## Val-Gly-Val

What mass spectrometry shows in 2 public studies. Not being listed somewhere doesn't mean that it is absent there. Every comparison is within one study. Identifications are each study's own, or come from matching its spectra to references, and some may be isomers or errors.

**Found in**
• intestinal lumen (Homo sapiens): 1 study
• stool (Homo sapiens): 1 study
• cecal contents (Mus musculus): 1 study
• cecal contents (Mus musculus with Eggerthella lenta): 1 study
• large intestine contents (Mus musculus): 1 study
• large intestine contents (Mus musculus with Eggerthella lenta): 1 study
• small intestine contents (Mus musculus): 1 study
• small intestine contents (Mus musculus with Eggerthella lenta): 1 study